Title: Pseudomonas putida rhlB, ATP-dependent RNA helicase RhlB

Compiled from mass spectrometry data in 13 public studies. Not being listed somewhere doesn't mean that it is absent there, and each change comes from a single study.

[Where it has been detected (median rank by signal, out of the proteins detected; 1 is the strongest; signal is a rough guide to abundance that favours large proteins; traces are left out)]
- cultured cells | rank 1200 of 2000 (13 studies, middle half 1100 to 1300)

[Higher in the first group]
- Pseudomonas putida KT2440 CRISPRi strains engineered for isoprenol production | CRISPRi PP_0368+PP_0812+PP_0815+PP_2136 vs control strain | 1.5-fold (n=3)
- Pseudomonas putida KT2440 CRISPRi strains engineered for isoprenol production | CRISPRi PP_0751+PP_4191 vs control strain | 1.6-fold (n=3)
- Pseudomonas putida KT2440 CRISPRi strains engineered for isoprenol production | CRISPRi PP_0812+PP_0815+PP_2136 vs control strain | 1.6-fold (n=3)
- Pseudomonas putida KT2440 CRISPRi strains engineered for isoprenol production | CRISPRi PP_0813+PP_0814+PP_0815 vs control strain | 1.5-fold (n=3)
- Pseudomonas putida KT2440 CRISPRi strains engineered for isoprenol production | CRISPRi PP_0814+PP_0815+PP_1506 vs control strain | 1.7-fold (n=3)